Title: Danio rerio Vacuolar protein sorting-associated protein 51 homolog (vps51)

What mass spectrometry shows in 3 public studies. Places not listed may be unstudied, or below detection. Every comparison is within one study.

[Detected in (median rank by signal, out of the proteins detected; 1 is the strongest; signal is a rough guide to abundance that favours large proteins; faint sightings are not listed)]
* PAC2 cells: rank 3000 of 6400 (1 study)
* embryo: rank 2500 of 3800 (1 study)
* sperm: rank 3000 of 4700 (1 study)